Glycine max LOC100776945, Mannan endo-1,4-beta-mannosidase [A0A0R0JNC7]

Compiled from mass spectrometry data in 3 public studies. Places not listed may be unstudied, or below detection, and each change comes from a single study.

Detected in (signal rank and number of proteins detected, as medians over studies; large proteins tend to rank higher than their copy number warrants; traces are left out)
• leaf: no. 1700 of 7200 (1 study)
• seed: no. 1700 of 3500 (1 study)
• root: no. 3700 of 5500 (1 study)